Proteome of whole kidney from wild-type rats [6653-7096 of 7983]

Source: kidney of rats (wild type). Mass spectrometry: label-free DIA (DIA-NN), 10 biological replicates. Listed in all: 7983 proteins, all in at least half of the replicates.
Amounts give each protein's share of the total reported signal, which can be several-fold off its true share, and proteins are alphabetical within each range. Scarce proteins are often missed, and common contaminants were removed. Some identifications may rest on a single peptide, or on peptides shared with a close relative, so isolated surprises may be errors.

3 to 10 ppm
• Aar2
• Abcg3l2
• Abi3
• Adra2b
• Alkbh6
• Anapc15
• Anapc16
• Ankrd27
• Ankzf1
• Ap4b1
• Apbb2
• Aph1a
• Arhgap32
• Atf2
• Bbs2
• Bcl2l11
• Bmal1
• Bms1
• Brd9
• C13h1orf21
• C2
• Caap1
• Cbr1l2
• Ccdc102a
• Ccdc97
• Cdk12
• Cdk2
• Cep170
• Cep43
• Cep68
• Cfp
• Cox11
• Csnk1g1
• Ctdspl2
• Ctf1
• Cwc22
• Dcaf1
• Ddx20
• Dennd2a
• Dgkz
• Dnajc24
• Dock11
• Dpf3
• Dvl3
• Ecrg4
• Ehbp1
• Ehmt2
• ENSRNOG00000070169
• Epha2
• Ephb2
• Ercc1
• Ercc2
• Errfi1
• F1LXY6
• Fam8a1
• Fat2
• Fgl2
• Fundc1
• Fyb1
• Gan
• Gcfc2
• Gdap2
• Gdpd1
• Gne
• Golm2
• Gpcpd1
• Gpld1
• Gpx8
• Gtf2e1
• Hdac4
• Ifitm1
• Ift172
• Ift70b
• Ift88
• Ipmk
• Itfg2
• Kalrn
• Kcnab2
• Lcmt2
• Ldb3
• Lect2
• Lig1
• Lrrc8b
• Lyar
• Mad2l1bp
• Man1b1
• Map9
• Mark1
• Mast3
• Mcc
• Med1
• Med11
• Mettl14
• Micall2
• Mrm1
• Mst1
• Mt-atp6
• Myo15b
• Myo1g
• Ncoa6
• Ndrg4
• Nfkbib
• Ngrn
• Nifk
• Nkapd1
• Nle1
• Noc2l
• Nop9
• Nradd
• Nsd3
• Pbx1_predicted
• Pde4d
• Pex2
• Phf1
• Phf10
• Phf14
• Pik3ca
• Plin4
• Plxna2
• Polrmt
• Ppp1r14b
• Ppp2r2c
• Pradc1
• Prnp
• Prune2
• Q5RKH3 Uncharacterized protein KIAA1143 homolog
• Q6AY64 UPF0669 protein C6orf120 homolog
• Rab25
• Rbm19
• Rbm28
• Rerg
• Rfx1
• Rgl2
• Rin3
• Rnf11l1
• Rps28-ps4
• Rpusd3
• Rrp36
• Rsrc1
• Saal1
• Scai
• Scap
• Scgb2a2
• Sema3g
• Serpine2
• Slc23a3
• Slc25a17
• Slc25a20
• Slc31a2
• Slc36a1
• Slc38a7
• Sox6/Sox5
• Stk11ip
• Sugp1
• Syk
• Tab2
• Tacstd2
• Tars3
• Tasor
• Tm2d2
• Tmem222
• Tmem259
• Tnfaip2
• Tor3a
• Tpo
• Trafd1
• Trim16
• Trim2
• Txnip
• Uhrf2
• Uimc1
• Usp3
• Uspl1
• Vdr
• Wbp4
• Wdr73
• Wdr75
• Ythdc1
• Zfp503
• Zfx

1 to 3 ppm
• A0A0G2JWR3
• Aatf
• Abhd5
• Abl2
• Adat3
• Agap1
• Alg3
• Ambra1
• Ankrd49
• Ano9
• Aox1
• Ap5b1
• Apaf1
• Aqp3
• Arhgap42
• Arhgap45
• Art3
• Asb9
• Atf7
• Atg12
• Atg2a
• Atm
• Atn1
• Atp6v0a2
• Atraid
• Atrn
• B3galt6
• B4galt5
• Bcl9l
• Bmi1
• Braf
• Btbd1
• C15h14orf119
• C1qa
• C7h8orf33
• Camkk1
• Ccdc86
• Cd5l
• Cdk16
• Cdo1
• Cep135
• Cflar
• Cnnm4
• Cntfr
• Csf1
• Csf2rb
• Cuedc1
• Cyp2j3
• Cytl1
• D3ZE00
• Dapk2
• Dcp1b
• Ddx52
• Dgat1
• Dgcr8
• Dhx37
• Dhx57
• Dlg5
• Dnaaf9
• Dstyk
• Dus2
• Dvl2
• Eef1a2
• Efcab7
• Eif2ak4
• Erich4
• Evi5l
• Fads3
• Fam76b
• Fbxo42
• Fchsd1
• Fhip1a
• Fkbp1b
• Flrt2
• Fmo6
• Foxj3
• Fra10ac1
• Frem1
• Fry
• Ftsj3
• Gabpb2
• Gfra3
• Ghdc
• Gimap9
• Golt1b
• Gp2
• Gpatch11
• Gpatch8
• Gpn1
• Gucy1a2
• Hbq1b
• Hdac3
• Hgf
• Hgfac
• Hif1an
• Hltf
• Hmox1
• Hspb6
• Hycc1
• Ids
• Ift25
• Ighmbp2
• Inip
• Ints10
• Ints2
• Iqsec2
• Irag1
• Irak1
• Irf9
• Irs2
• Itga9
• Itgb1bp1
• Jam2
• Jmjd6
• Kat6a
• Kcnj1
• Kctd5
• Khdc4
• Klhdc4
• Klhl11
• Lbp
• Lin37
• Lrrc41
• Lsamp
• Lysmd1
• Lysmd2
• Madd
• Man1c1
• Mansc4
• Mapda
• Mapk12
• Mapk13
• Mau2
• Mbip
• Mboat2
• Mcmdc2
• Mea1
• Mef2c
• Mfsd6
• Mib2
• Micall1
• Mllt1
• Mnat1
• Morc2
• Mterf2
• Mtmr14
• Mtnap1
• Mustn1
• N4bp2l2
• Naa16
• Naa80
• Ncf4
• Ncoa3
• Nefm
• Nek8
• Ngef
• Nhsl1
• Nol11
• Nop14
• Nppa
• Nsmaf
• Oas1a
• Olfml2a
• P2rx7
• Paqr7
• Pdpn
• Pdss2
• Pex7
• Pigm
• Pip5k1a
• Pja1
• Pja2
• Pkd2
• Pnisr
• Pold2
• Polg2
• Polr1a
• Polr3a
• Pomgnt1
• Pop4
• Ppp3cc
• Prap1
• Prkch
• Prlr
• Proc
• Proser2
• Ptpn14
• Ptpre
• Pus7
• Q62713 Neutrophil antibiotic peptide NP-3A
• R3hdm2
• Rab3d
• Rabl3
• Rapgef6
• Rasal2
• Rasgrp2
• Rel
• Rem1
• Rft1
• Riok2
• Rit1
• Rnd3
• Ror2
• Rpf2
• Rpp25l
• Senp3
• Setd1a
• She
• Sirt1
• Slc10a5
• Slc26a6
• Slc2a8
• Smarcad1
• Smg6
• Smg8
• Snx16
• Sos2
• Spata31c2
• St6galnac2
• Stk16
• Szt2
• Tada3
• Taf6l
• Taf7
• Tbc1d12
• Tdp1
• Telo2
• Tesc
• Thada
• Tie1
• Tmem167a
• Tmem41a
• Tmem62
• Tnip1
• Tp53i11
• Trub2
• Tsc22d3
• Tsen15
• Ttc5
• Ttpal
• Tyms
• Ube2j1
• Ube2j2
• Ugt2b34l1
• Upk1b
• Uri1
• Usp48
• Uvssa
• Veph1
• Wdr46
• Wdr47
• Wdr6
• Wdsub1
• Wnk4
• Wtip
• Yif1a
• Yju2
• Zfp346
• Zfp428
• Zfp592
• Zmynd8
• Znf22
• Znf622
• Zswim8